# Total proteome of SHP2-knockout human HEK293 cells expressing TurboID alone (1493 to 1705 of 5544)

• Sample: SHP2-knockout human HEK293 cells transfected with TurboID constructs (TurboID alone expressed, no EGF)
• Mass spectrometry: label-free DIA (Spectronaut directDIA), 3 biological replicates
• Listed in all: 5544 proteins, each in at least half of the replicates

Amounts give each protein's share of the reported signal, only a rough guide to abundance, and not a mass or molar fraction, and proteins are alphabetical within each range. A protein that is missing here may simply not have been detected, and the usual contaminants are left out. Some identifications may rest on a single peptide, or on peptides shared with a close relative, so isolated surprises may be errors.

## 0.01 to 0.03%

| gene | name |
| --- | --- |
| AASDHPPT | L-aminoadipate-semialdehyde dehydrogenase-phosphopantetheinyl transferase |
| ACADSB | Short/branched chain specific acyl-CoA dehydrogenase, mitochondrial |
| ALDH16A1 | Aldehyde dehydrogenase family 16 member A1 |
| ALDH6A1 | Methylmalonate-semialdehyde/malonate-semialdehyde dehydrogenase [acylating], mitochondrial |
| ANAPC7 | Anaphase-promoting complex subunit 7 |
| AP3M1 | AP-3 complex subunit mu-1 |
| APEH | Acylamino-acid-releasing enzyme |
| ARGLU1 | Arginine and glutamate-rich protein 1 |
| ARID1A | AT-rich interactive domain-containing protein 1A |
| ARMCX3 | Armadillo repeat-containing X-linked protein 3 |
| ARPC5L | Actin-related protein 2/3 complex subunit 5-like protein |
| ASAH1 | Acid ceramidase |
| ATP2B1 | Plasma membrane calcium-transporting ATPase 1 |
| ATP6V1H | V-type proton ATPase subunit H |
| B2M | Beta-2-microglobulin |
| BAX | Apoptosis regulator BAX |
| BCKDHA | 2-oxoisovalerate dehydrogenase subunit alpha, mitochondrial |
| BPHL | Serine hydrolase BPHL |
| BRD3 | Bromodomain-containing protein 3 |
| BRD7 | Bromodomain-containing protein 7 |
| BRI3BP | BRI3-binding protein |
| CASP3 | Caspase-3 |
| CETN2 | Centrin-2 |
| CIRBP | Cold-inducible RNA-binding protein |
| CLPTM1L | \Cisplatin resistance related protein CRR9p, isoform CRA_c\ |
| CLPX | ATP-dependent clpX-like chaperone, mitochondrial |
| CNOT1 | CCR4-NOT transcription complex subunit 1 |
| CNOT2 | CCR4-NOT transcription complex subunit 2 |
| COPG2 | Coatomer subunit gamma-2 |
| COPS2 | COP9 signalosome complex subunit 2 |
| COPS8 | COP9 signalosome complex subunit 8 |
| COX5B | Cytochrome c oxidase subunit 5B, mitochondrial |
| COX6A1 | Cytochrome c oxidase subunit 6A1, mitochondrial |
| CPSF1 | Cleavage and polyadenylation specificity factor subunit 1 |
| CPSF2 | Cleavage and polyadenylation specificity factor subunit 2 |
| CPSF3 | Cleavage and polyadenylation specificity factor subunit 3 |
| CSDE1 | Cold shock domain-containing protein E1 |
| CSK | Tyrosine-protein kinase CSK |
| CTSC | Dipeptidyl peptidase 1 |
| CUL3 | Cullin-3 |
| CYB5R1 | NADH-cytochrome b5 reductase 1 |
| DAD1 | Dolichyl-diphosphooligosaccharide--protein glycosyltransferase subunit DAD1 |
| DAP3 | Small ribosomal subunit protein mS29 |
| DBNL | Drebrin-like protein |
| DFFA | DNA fragmentation factor subunit alpha |
| DHRS7 | Dehydrogenase/reductase SDR family member 7 |
| DNAJC3 | DnaJ homolog subfamily C member 3 |
| EBNA1BP2 | Probable rRNA-processing protein EBP2 |
| EDC3 | Enhancer of mRNA-decapping protein 3 |
| EFHD2 | EF-hand domain-containing protein D2 |
| EIF2B3 | Translation initiation factor eIF2B subunit gamma |
| EIF4E2 | Eukaryotic translation initiation factor 4E type 2 |
| EMC4 | ER membrane protein complex subunit 4 |
| ERGIC3 | Endoplasmic reticulum-Golgi intermediate compartment protein 3 |
| EXOSC7 | Exosome complex component RRP42 |
| FAH | Fumarylacetoacetase |
| FXR2 | RNA-binding protein FXR2 |
| GAA | Lysosomal alpha-glucosidase |
| GALNT2 | Polypeptide N-acetylgalactosaminyltransferase 2 |
| GET3 | ATPase GET3 |
| GNA13 | Guanine nucleotide-binding protein subunit alpha-13 |
| GNL1 | Guanine nucleotide-binding protein-like 1 |
| GRWD1 | Glutamate-rich WD repeat-containing protein 1 |
| GSTM3 | Glutathione S-transferase Mu 3 |
| H2BC11/H2BC17/H2BC3/… | Histone H2B type 1-J |
| HDDC2 | 5'-deoxynucleotidase HDDC2 |
| HDHD5 | Haloacid dehalogenase-like hydrolase domain-containing 5 |
| HLA-C | HLA class I histocompatibility antigen, C alpha chain |
| HMGCL | Hydroxymethylglutaryl-CoA lyase, mitochondrial |
| HMGN3 | High mobility group nucleosome-binding domain-containing protein 3 |
| HNRNPH2 | Heterogeneous nuclear ribonucleoprotein H2 |
| HNRNPUL1 | Heterogeneous nuclear ribonucleoprotein U-like protein 1 |
| HSPBP1 | Hsp70-binding protein 1 |
| HTATSF1 | 17S U2 SnRNP complex component HTATSF1 |
| INTS1 | Integrator complex subunit 1 |
| KIF2A | Kinesin-like protein KIF2A |
| KLC1 | Kinesin light chain 1 |
| LAMP2 | Lysosome-associated membrane glycoprotein 2 |
| LANCL1 | Glutathione S-transferase LANCL1 |
| LASP1 | LIM and SH3 domain protein 1 |
| MARCKS | Myristoylated alanine-rich C-kinase substrate |
| MARCKSL1 | MARCKS-related protein |
| MCAT | Malonyl-CoA-acyl carrier protein transacylase, mitochondrial |
| MCMBP | Mini-chromosome maintenance complex-binding protein |
| METAP2 | Methionine aminopeptidase 2 |
| MICOS10 | MICOS complex subunit MIC10 |
| MICOS13 | MICOS complex subunit MIC13 |
| MPDU1 | Mannose-P-dolichol utilization defect 1 protein |
| MRI1 | Methylthioribose-1-phosphate isomerase |
| MRPL16 | Large ribosomal subunit protein uL16m |
| MRPL21 | Large ribosomal subunit protein bL21m |
| MRPL27 | Large ribosomal subunit protein bL27m |
| MRPL3 | Large ribosomal subunit protein uL3m |
| MRPL41 | Large ribosomal subunit protein mL41 |
| MRPL53 | Large ribosomal subunit protein mL53 |
| MRPL54 | Large ribosomal subunit protein mL54 |
| MRPS15 | Small ribosomal subunit protein uS15m |
| MRPS18C | Small ribosomal subunit protein bS18m |
| MRPS25 | Small ribosomal subunit protein mS25 |
| MRPS26 | Small ribosomal subunit protein mS26 |
| MRPS27 | Small ribosomal subunit protein mS27 |
| MRPS30 | Large ribosomal subunit protein mL65 |
| MRPS34 | Small ribosomal subunit protein mS34 |
| MRTO4 | mRNA turnover protein 4 homolog |
| MT-ND4 | NADH-ubiquinone oxidoreductase chain 4 |
| MT1X | Metallothionein-1X |
| MTAP | S-methyl-5'-thioadenosine phosphorylase |
| MYCBP | c-Myc-binding protein |
| MYEF2 | Myelin expression factor 2 |
| MYH10 | Myosin-10 |
| NAE1 | NEDD8-activating enzyme E1 regulatory subunit |
| NDUFA11 | NADH dehydrogenase [ubiquinone] 1 alpha subcomplex subunit 11 |
| NDUFA3 | NADH dehydrogenase [ubiquinone] 1 alpha subcomplex subunit 3 |
| NDUFA7 | NADH dehydrogenase [ubiquinone] 1 alpha subcomplex subunit 7 |
| NDUFAF2 | NADH dehydrogenase [ubiquinone] 1 alpha subcomplex assembly factor 2 |
| NDUFB6 | NADH dehydrogenase [ubiquinone] 1 beta subcomplex subunit 6 |
| NDUFB7 | NADH dehydrogenase [ubiquinone] 1 beta subcomplex subunit 7 |
| NDUFS4 | NADH dehydrogenase [ubiquinone] iron-sulfur protein 4, mitochondrial |
| NDUFV2 | NADH dehydrogenase [ubiquinone] flavoprotein 2, mitochondrial |
| NHERF1 | Na(+)/H(+) exchange regulatory cofactor NHE-RF1 |
| NME3 | Nucleoside diphosphate kinase 3 |
| NOC3L | Nucleolar complex protein 3 homolog |
| NOL9 | Polynucleotide 5'-hydroxyl-kinase NOL9 |
| NOP2 | 28S rRNA (cytosine(4447)-C(5))-methyltransferase |
| NT5DC2 | 5'-nucleotidase domain-containing protein 2 |
| NUCB2 | Nucleobindin-2 |
| NUP160 | Nuclear pore complex protein Nup160 |
| NUP37 | Nucleoporin Nup37 |
| NUP43 | Nucleoporin Nup43 |
| NUSAP1 | Nucleolar and spindle-associated protein 1 |
| OSBP | Oxysterol-binding protein 1 |
| OXA1L | Mitochondrial inner membrane protein OXA1L |
| PCNP | PEST proteolytic signal-containing nuclear protein |
| PDS5A | Sister chromatid cohesion protein PDS5 homolog A |
| PDXK | Pyridoxal kinase |
| PFKM | ATP-dependent 6-phosphofructokinase, muscle type |
| PHF6 | PHD finger protein 6 |
| PML | Protein PML |
| POLDIP2 | Polymerase delta-interacting protein 2 |
| POLR1A | DNA-directed RNA polymerase I subunit RPA1 |
| POLR1G | DNA-directed RNA polymerase I subunit RPA34 |
| POLR2A | DNA-directed RNA polymerase II subunit RPB1 |
| POLR2B | DNA-directed RNA polymerase II subunit RPB2 |
| POR | NADPH--cytochrome P450 reductase |
| PPIH | Peptidyl-prolyl cis-trans isomerase H |
| PPIL1 | Peptidyl-prolyl cis-trans isomerase-like 1 |
| PRAF2 | PRA1 family protein 2 |
| PRPSAP2 | Phosphoribosyl pyrophosphate synthase-associated protein 2 |
| PRRC2C | Protein PRRC2C |
| PSMF1 | Proteasome inhibitor PI31 subunit |
| PUM1 | Pumilio homolog 1 |
| QDPR | Dihydropteridine reductase |
| QKI | KH domain-containing RNA-binding protein QKI |
| RAB11FIP1 | Rab11 family-interacting protein 1 |
| RAB32 | Ras-related protein Rab-32 |
| RAB8A | Ras-related protein Rab-8A |
| RABL6 | Rab-like protein 6 |
| RBBP5 | Retinoblastoma-binding protein 5 |
| RBX1 | E3 ubiquitin-protein ligase RBX1 |
| REXO2 | Oligoribonuclease, mitochondrial |
| RFC5 | Replication factor C subunit 5 |
| RIDA | 2-iminobutanoate/2-iminopropanoate deaminase |
| RNASEH2B | Ribonuclease H2 subunit B |
| ROCK2 | Rho-associated protein kinase 2 |
| RPL37 | Large ribosomal subunit protein eL37 |
| RPL39/RPL39P5 | Large ribosomal subunit protein eL39 |
| RPRD1B | Regulation of nuclear pre-mRNA domain-containing protein 1B |
| RPS6KA1 | Ribosomal protein S6 kinase alpha-1 |
| S100A13 | Protein S100-A13 |
| SAFB | Scaffold attachment factor B1 |
| SCRIB | Protein scribble homolog |
| SEC11A | Signal peptidase complex catalytic subunit SEC11A |
| SH3BGRL3 | SH3 domain-binding glutamic acid-rich-like protein 3 |
| SH3GLB1 | Endophilin-B1 |
| SKIC2 | Superkiller complex protein 2 |
| SMARCA4 | Transcription activator BRG1 |
| SMARCD2 | SWI/SNF-related matrix-associated actin-dependent regulator of chromatin subfamily D member 2 |
| SMCHD1 | Structural maintenance of chromosomes flexible hinge domain-containing protein 1 |
| SMN1 | Survival motor neuron protein |
| SMU1 | WD40 repeat-containing protein SMU1 |
| SNX2 | Sorting nexin-2 |
| SNX27 | Sorting nexin-27 |
| SRP54 | Signal recognition particle subunit SRP54 |
| SRSF11 | Serine/arginine-rich splicing factor 11 |
| STK24 | Serine/threonine-protein kinase 24 |
| SUGP2 | SURP and G-patch domain-containing protein 2 |
| TBCD | Tubulin-specific chaperone D |
| THOC1 | THO complex subunit 1 |
| THOC3 | THO complex subunit 3 |
| THOC6 | THO complex subunit 6 |
| TIPRL | TIP41-like protein |
| TMED2 | Transmembrane emp24 domain-containing protein 2 |
| TMED5 | Transmembrane emp24 domain-containing protein 5 |
| TMEM256 | Transmembrane protein 256 |
| TPD52 | Tumor protein D52 |
| TRIP13 | Pachytene checkpoint protein 2 homolog |
| TRMT1 | tRNA (guanine(26)-N(2))-dimethyltransferase |
| TWF2 | Twinfilin-2 |
| TXLNA | Alpha-taxilin |
| UFL1 | E3 UFM1-protein ligase 1 |
| UQCC2 | Ubiquinol-cytochrome c reductase complex assembly factor 2 |
| UROD | Uroporphyrinogen decarboxylase |
| VAMP7 | Vesicle-associated membrane protein 7 |
| VMP1 | Vacuole membrane protein 1 |
| WDR12 | Ribosome biogenesis protein WDR12 |
| WDR77 | Methylosome protein WDR77 |
| XPNPEP1 | Xaa-Pro aminopeptidase 1 |
| XPO5 | Exportin-5 |
| YTHDF3 | YTH domain-containing family protein 3 |
| ZC3H11A | Zinc finger CCCH domain-containing protein 11A |
| ZFR | Zinc finger RNA-binding protein |
| ZNF326 | DBIRD complex subunit ZNF326 |
| ZNF593 | Zinc finger protein 593 |